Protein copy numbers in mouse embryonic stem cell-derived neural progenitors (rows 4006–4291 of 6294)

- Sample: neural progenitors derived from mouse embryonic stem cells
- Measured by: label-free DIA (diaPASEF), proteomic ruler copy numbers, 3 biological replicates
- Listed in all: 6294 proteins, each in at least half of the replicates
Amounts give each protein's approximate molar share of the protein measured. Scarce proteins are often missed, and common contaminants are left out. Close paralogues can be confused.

rank	symbol	name	amount (ppm)
4006	Tbp	TATA-box-binding protein	16
4007	Rad18	E3 ubiquitin-protein ligase RAD18	16
4008	Top3b	DNA topoisomerase 3-beta-1	16
4009	Zfp444	Zinc finger protein 444	16
4010	Rmdn1	Regulator of microtubule dynamics protein 1	16
4011	Foxk1	Forkhead box protein K1	16
4012	Slc25a12	Electrogenic aspartate/glutamate antiporter SLC25A12, mitochondrial	16
4013	Pwwp3a	PWWP domain-containing DNA repair factor 3A	16
4014	Ccdc97	Coiled-coil domain-containing protein 97	16
4015	Crot	Peroxisomal carnitine O-octanoyltransferase	16
4016	Dtnbp1	Dysbindin	16
4017	Ccnd2	G1/S-specific cyclin-D2	16
4018	Vwa5a	von Willebrand factor A domain-containing protein 5A	16
4019	Otulin	Ubiquitin thioesterase otulin	16
4020	Plekhf2	Pleckstrin homology domain-containing family F member 2	16
4021	Exoc3	Exocyst complex component 3	16
4022	H2-K1	H-2 class I histocompatibility antigen, K-B alpha chain	16
4023	Slc4a1ap	Solute carrier family 4 (anion exchanger), member 1, adaptor protein	16
4024	Tom1l2	TOM1-like protein 2	16
4025	Srgap3	SLIT-ROBO Rho GTPase-activating protein 3	16
4026	Trmt11	tRNA (guanine(10)-N(2))-methyltransferase TRMT11	16
4027	Tp53	Cellular tumor antigen p53	16
4028	Iqgap1	Ras GTPase-activating-like protein IQGAP1	16
4029	Arid1a	AT-rich interactive domain-containing protein 1A	16
4030	Ptp4a1	Protein tyrosine phosphatase type IVA 1	16
4031	Uxs1	UDP-glucuronic acid decarboxylase 1	16
4032	Gabpb1	GA-binding protein subunit beta-1	16
4033	Snx9	Sorting nexin-9	16
4034	Endog	Endonuclease G, mitochondrial	16
4035	Ezh2	Histone-lysine N-methyltransferase EZH2	16
4036	Atl2	Atlastin-2	16
4037	Cdca5	Sororin	16
4038	Pum2	Pumilio homolog 2	16
4039	Hscb	Iron-sulfur cluster co-chaperone protein HscB	16
4040	Ifrd1	Interferon-related developmental regulator 1	16
4041	Tspan14	Tetraspanin-14	16
4042	Pphln1	Periphilin-1	16
4043	Gfm2	Ribosome-releasing factor 2, mitochondrial	16
4044	Rab3ip	Rab-3A-interacting protein	16
4045	Pus3	tRNA pseudouridine(38/39) synthase	15
4046	Tbc1d23	TBC1 domain family member 23	15
4047	Med7	Mediator of RNA polymerase II transcription subunit 7	15
4048	Sec24b	Sec24-related gene family, member B (S. cerevisiae)	15
4049	Herc4	Probable E3 ubiquitin-protein ligase HERC4	15
4050	Fahd2a	Oxaloacetate tautomerase Fahd2a, mitochondrial	15
4051	Fbxl18	F-box and leucine-rich repeat protein 18	15
4052	Dhx38	RNA helicase	15
4053	5730455P16Rik	RIKEN cDNA 5730455P16 gene	15
4054	Gigyf2	GRB10-interacting GYF protein 2	15
4055	Rnf40	E3 ubiquitin-protein ligase BRE1B	15
4056	Rsf1	Remodeling and spacing factor 1	15
4057	Armcx1	Armadillo repeat-containing X-linked protein 1	15
4058	Tp53bp1	TP53-binding protein 1	15
4059	Ankrd40	Ankyrin repeat domain-containing protein 40	15
4060	Clk3	Dual specificity protein kinase CLK3	15
4061	Alkbh3	Alpha-ketoglutarate-dependent dioxygenase alkB homolog 3	15
4062	Trim56	E3 ubiquitin-protein ligase TRIM56	15
4063	Ppp1r10	Serine/threonine-protein phosphatase 1 regulatory subunit 10	15
4064	Vps35l	VPS35 endosomal protein-sorting factor-like	15
4065	Ncaph2	Condensin-2 complex subunit H2	15
4066	Cd151	CD151 antigen	15
4067	Taf8	Transcription initiation factor TFIID subunit 8	15
4068	Gbe1	1,4-alpha-glucan-branching enzyme	15
4069	Dach1	Dachshund homolog 1	15
4070	Txnrd3	Thioredoxin reductase 3	15
4071	Wrap53	Telomerase Cajal body protein 1	15
4072	Fnbp4	Formin-binding protein 4	15
4073	Ech1	Delta(3,5)-Delta(2,4)-dienoyl-CoA isomerase, mitochondrial	15
4074	Fut11	GDP-fucose protein O-fucosyltransferase 4	15
4075	6030458C11Rik	RIKEN cDNA 6030458C11 gene	15
4076	Kmt5c	Histone-lysine N-methyltransferase KMT5C	15
4077	Foxp1	Forkhead box protein P1	15
4078	Rbm27	RNA-binding protein 27	15
4079	Pon2	Serum paraoxonase/arylesterase 2	15
4080	B4galt4	Beta-1,4-galactosyltransferase 4	15
4081	Trit1	tRNA dimethylallyltransferase	15
4082	Yae1d1	Yae1 domain-containing 1	15
4083	Noc3l	Nucleolar complex protein 3 homolog	15
4084	Sox9	Transcription factor SOX-9	15
4085	Tmem97	Sigma intracellular receptor 2	15
4086	Baiap2	BAR/IMD domain-containing adapter protein 2	15
4087	Cyhr1	Cysteine and histidine-rich protein 1	15
4088	Arhgef1	Rho guanine nucleotide exchange factor 1	15
4089	Yju2	Splicing factor YJU2	15
4090	Git2	ARF GTPase-activating protein GIT2	15
4091	Mbip	MAP3K12-binding inhibitory protein 1	15
4092	Itga6	Integrin alpha-6	15
4093	Ctu1	Cytoplasmic tRNA 2-thiolation protein 1	15
4094	Fam118b	Protein FAM118B	15
4095	Dis3l2	DIS3-like exonuclease 2	15
4096	Shq1	Protein SHQ1 homolog	15
4097	Kank1	KN motif and ankyrin repeat domains 1	15
4098	Fam98c	Family with sequence similarity 98, member C	15
4099	Osbp	Oxysterol-binding protein 1	15
4100	L3mbtl2	Lethal(3)malignant brain tumor-like protein 2	15
4101	Gphn	Gephyrin	15
4102	Ccdc91	Coiled-coil domain-containing protein 91	15
4103	Pinx1	PIN2/TERF1-interacting telomerase inhibitor 1	15
4104	Rap2a	Ras-related protein Rap-2a	15
4105	Atf2	Cyclic AMP-dependent transcription factor ATF-2	15
4106	Exoc4	Exocyst complex component 4	15
4107	Ciz1	CDKN1A-interacting zinc finger protein 1	15
4108	Usp28	Ubiquitin carboxyl-terminal hydrolase 28	15
4109	Mcl1	Induced myeloid leukemia cell differentiation protein Mcl-1 homolog	15
4110	Rras	Ras-related protein R-Ras	15
4111	Hacd2	Very-long-chain (3R)-3-hydroxyacyl-CoA dehydratase 2	15
4112	Crtap	Cartilage-associated protein	15
4113	Spns1	Protein spinster homolog 1	15
4114	E2f5	Transcription factor E2F5	15
4115	Hirip3	HIRA-interacting protein 3	15
4116	Sord	Sorbitol dehydrogenase	15
4117	Cbr3	Carbonyl reductase [NADPH] 3	15
4118	Npc1	NPC intracellular cholesterol transporter 1	15
4119	Lipa	Lysosomal acid lipase/cholesteryl ester hydrolase	15
4120	Haus3	HAUS augmin-like complex subunit 3	15
4121	Tyw1	S-adenosyl-L-methionine-dependent tRNA 4-demethylwyosine synthase TYW1	15
4122	Pex11b	Peroxisomal membrane protein 11B	15
4123	Terf2ip	Telomeric repeat-binding factor 2-interacting protein 1	15
4124	Aurka	Aurora kinase A	15
4125	Mtf2	Metal-response element-binding transcription factor 2	15
4126	Tubgcp3	Gamma-tubulin complex component 3	15
4127	Morc2a	ATPase MORC2A	15
4128	Clybl	Citramalyl-CoA lyase, mitochondrial	15
4129	Kat5	Histone acetyltransferase KAT5	15
4130	Nup153	Nuclear pore complex protein Nup153	15
4131	Chkb	Choline/ethanolamine kinase	15
4132	Tpgs1	Tubulin polyglutamylase complex subunit 1	15
4133	Tjp1	Tight junction protein 1	15
4134	Rxra/Rxrb	Retinoic acid receptor RXR-alpha	15
4135	Rnf4	E3 ubiquitin-protein ligase RNF4	15
4136	Tcaf1	TRPM8 channel-associated factor 1	15
4137	Cert1	Ceramide transfer protein	15
4138	Nubpl	Iron-sulfur cluster transfer protein NUBPL	15
4139	Trim27	Zinc finger protein RFP	15
4140	Rpusd3	Mitochondrial mRNA pseudouridine synthase Rpusd3	15
4141	Chid1	Chitinase domain-containing protein 1	15
4142	Rnf20	E3 ubiquitin-protein ligase BRE1A	15
4143	Rnf169	E3 ubiquitin-protein ligase RNF169	15
4144	Kifc5b	Kinesin-like protein	15
4145	Mlx	Max-like protein X	15
4146	Gpc6	Glypican-6	15
4147	Ccdc71l	Coiled-coil domain-containing 71-like	15
4148	Sfrp1	Secreted frizzled-related protein 1	15
4149	Pik3c3	Phosphatidylinositol 3-kinase catalytic subunit type 3	15
4150	Ctdsp1	Carboxy-terminal domain RNA polymerase II polypeptide A small phosphatase 1	14
4151	Epn1	Epsin-1	14
4152	Cers2	Ceramide synthase 2	14
4153	Men1	Menin	14
4154	Pcf11	Pre-mRNA cleavage complex 2 protein Pcf11	14
4155	Ehmt1	Histone-lysine N-methyltransferase EHMT1	14
4156	Sfxn3	Sideroflexin-3	14
4157	Znf768	Zinc finger protein 768	14
4158	Cfap410	Cilia- and flagella-associated protein 410	14
4159	Rcbtb2	RCC1 and BTB domain-containing protein 2	14
4160	Arhgef18	Rho guanine nucleotide exchange factor 18	14
4161	Acadvl	Very long-chain specific acyl-CoA dehydrogenase, mitochondrial	14
4162	Egln1	Egl nine homolog 1	14
4163	Pde12	2',5'-phosphodiesterase 12	14
4164	Cep131	Centrosomal protein of 131 kDa	14
4165	Os9	Protein OS-9	14
4166	Ncdn	Neurochondrin	14
4167	Utp25	U3 small nucleolar RNA-associated protein 25 homolog	14
4168	Dlgap4	Disks large-associated protein 4	14
4169	Msantd2	Myb/SANT-like DNA-binding domain-containing protein 2	14
4170	Mb21d2	Nucleotidyltransferase MB21D2	14
4171	Hook3	Protein Hook homolog 3	14
4172	Dpp9	Dipeptidyl peptidase 9	14
4173	Hif1an	Hypoxia-inducible factor 1-alpha inhibitor	14
4174	Klhdc4	Kelch domain-containing protein 4	14
4175	Pcm1	Pericentriolar material 1 protein	14
4176	Sun2	SUN domain-containing protein 2	14
4177	Pdia5	Protein disulfide-isomerase A5	14
4178	Eapp	E2F-associated phosphoprotein	14
4179	Sil1	Nucleotide exchange factor SIL1	14
4180	Cyria	CYFIP-related Rac1 interactor A	14
4181	Ift56	Intraflagellar transport protein 56	14
4182	Sptlc1	Serine palmitoyltransferase 1	14
4183	Mtnd1	NADH-ubiquinone oxidoreductase chain 1	14
4184	Flad1	FAD synthase	14
4185	Zfp871	Zinc finger protein 871	14
4186	Fnbp1	Formin-binding protein 1	14
4187	Tmem120a	Transmembrane protein 120A	14
4188	Leng1	Leukocyte receptor cluster member 1 homolog	14
4189	Arih2	E3 ubiquitin-protein ligase ARIH2	14
4190	Acsf3	Malonate--CoA ligase ACSF3, mitochondrial	14
4191	Luzp1	Leucine zipper protein 1	14
4192	Dlgap5	Disks large-associated protein 5	14
4193	Strip1	Striatin-interacting protein 1	14
4194	Slc25a51	Mitochondrial nicotinamide adenine dinucleotide transporter SLC25A51	14
4195	Cbl	E3 ubiquitin-protein ligase CBL	14
4196	Ncapd3	Condensin-2 complex subunit D3	14
4197	Ubxn6	UBX domain-containing protein 6	14
4198	Cfap298	Cilia- and flagella-associated protein 298	14
4199	Rnf214	RING finger protein 214	14
4200	Cdyl	Chromodomain Y-like protein	14
4201	Pex3	Peroxisomal biogenesis factor 3	14
4202	Cmtr1	Cap-specific mRNA (nucleoside-2'-O-)-methyltransferase 1	14
4203	Bag4	BAG family molecular chaperone regulator 4	14
4204	Efnb1	Ephrin-B1	14
4205	Ptgis	Prostacyclin synthase	14
4206	Siva1	Apoptosis regulatory protein Siva	14
4207	Trim33	E3 ubiquitin-protein ligase TRIM33	14
4208	Dcp2	m7GpppN-mRNA hydrolase	14
4209	Znf787	Zinc finger protein 787	14
4210	Trafd1	TRAF-type zinc finger domain-containing protein 1	14
4211	Bag3	BAG family molecular chaperone regulator 3	14
4212	Prkcd	Protein kinase C delta type	14
4213	Ing5	Inhibitor of growth protein 5	14
4214	Mark3	MAP/microtubule affinity-regulating kinase 3	14
4215	Rrbp1	Ribosome-binding protein 1	14
4216	Gtf2h2	General transcription factor IIH subunit 2	14
4217	Cct6b	T-complex protein 1 subunit zeta-2	14
4218	Ascc1	Activating signal cointegrator 1 complex subunit 1	14
4219	Zmym2	Zinc finger MYM-type protein 2	14
4220	Golt1b	Vesicle transport protein GOT1B	14
4221	Lpp	Lipoma-preferred partner homolog	14
4222	Galnt7	N-acetylgalactosaminyltransferase 7	14
4223	Zwilch	Protein zwilch homolog	14
4224	Vcpip1	Deubiquitinating protein VCPIP1	14
4225	Rnd3	Rho-related GTP-binding protein RhoE	14
4226	Wdr53	WD repeat-containing protein 53	14
4227	Ptar1	Protein prenyltransferase alpha subunit repeat-containing 1	14
4228	Cluh	Clustered mitochondria protein homolog	14
4229	Spice1	Spindle and centriole-associated protein 1	14
4230	Sde2	Splicing regulator SDE2	14
4231	Id1	DNA-binding protein inhibitor ID-1	14
4232	Ube2j1	Ubiquitin-conjugating enzyme E2 J1	14
4233	Araf	Serine/threonine-protein kinase A-Raf	14
4234	Washc2	WASH complex subunit 2	14
4235	Nhlrc3	NHL repeat-containing protein 3	14
4236	Cpne2	Copine-2	14
4237	Usp15	Ubiquitin carboxyl-terminal hydrolase 15	14
4238	Pank2	Pantothenate kinase 2, mitochondrial	14
4239	Pgap1	GPI inositol-deacylase	14
4240	Tmem201	Transmembrane protein 201	14
4241	Mau2	MAU2 chromatid cohesion factor homolog	14
4242	Ergic2	Endoplasmic reticulum-Golgi intermediate compartment protein 2	14
4243	Cpd	Carboxypeptidase D	14
4244	Gnat3	Guanine nucleotide-binding protein G(t) subunit alpha-3	14
4245	Chchd5	Coiled-coil-helix-coiled-coil-helix domain-containing protein 5	14
4246	Cd99l2	CD99 antigen-like protein 2	14
4247	Ephb2	Ephrin type-B receptor 2	14
4248	Rbm42	RNA-binding protein 42	14
4249	Asb3	Ankyrin repeat and SOCS box protein 3	14
4250	Mtif3	Translation initiation factor IF-3, mitochondrial	14
4251	Wipf2	WAS/WASL-interacting protein family member 2	14
4252	Dnm3	Dynamin-3	14
4253	Usp8	Ubiquitin carboxyl-terminal hydrolase 8	13
4254	Ppox	Protoporphyrinogen oxidase	13
4255	Dennd6a	Protein DENND6A	13
4256	Fech	Ferrochelatase, mitochondrial	13
4257	Pogz	Pogo transposable element with ZNF domain	13
4258	Arhgap5	Rho GTPase-activating protein 5	13
4259	Ank3	Ankyrin-3	13
4260	Wdr91	WD repeat-containing protein 91	13
4261	Timeless	Protein timeless homolog	13
4262	Atp6ap1	V-type proton ATPase subunit S1	13
4263	Dync2li1	Cytoplasmic dynein 2 light intermediate chain 1	13
4264	Dus2	tRNA-dihydrouridine(20) synthase [NAD(P)+]-like	13
4265	Dus1l	tRNA-dihydrouridine(16/17) synthase [NAD(P)(+)]-like	13
4266	Nt5dc1	5'-nucleotidase domain-containing protein 1	13
4267	Smug1	Single-strand selective monofunctional uracil DNA glycosylase	13
4268	Irgq	Immunity-related GTPase family Q protein	13
4269	Tent2	Poly(A) RNA polymerase GLD2	13
4270	Vps33a	Vacuolar protein sorting-associated protein 33A	13
4271	Clasp1	CLIP-associating protein 1	13
4272	Glb1	Beta-galactosidase	13
4273	Ypel5	Protein yippee-like 5	13
4274	Phyhipl	Phytanoyl-CoA hydroxylase-interacting protein-like	13
4275	Ehmt2	Histone-lysine N-methyltransferase EHMT2	13
4276	Fignl2	Fidgetin-like protein 2	13
4277	Ift57	Intraflagellar transport protein 57 homolog	13
4278	Rufy1	RUN and FYVE domain-containing protein 1	13
4279	Rusf1	RUS family member 1	13
4280	Src	Proto-oncogene tyrosine-protein kinase Src	13
4281	Eif2ak2	Interferon-induced, double-stranded RNA-activated protein kinase	13
4282	Tdrkh	Tudor and KH domain-containing protein	13
4283	Pals1	Protein PALS1	13
4284	Stag1	Cohesin subunit SA-1	13
4285	Ccdc93	Coiled-coil domain-containing protein 93	13
4286	Stk39	STE20/SPS1-related proline-alanine-rich protein kinase	13
4287	Pacsin3	Protein kinase C and casein kinase II substrate protein 3	13
4288	Sox1	Transcription factor SOX-1	13
4289	Prepl	Prolyl endopeptidase-like	13
4290	Akap8l	A-kinase anchor protein 8-like	13
4291	Pigu	GPI-anchor transamidase component PIGU	13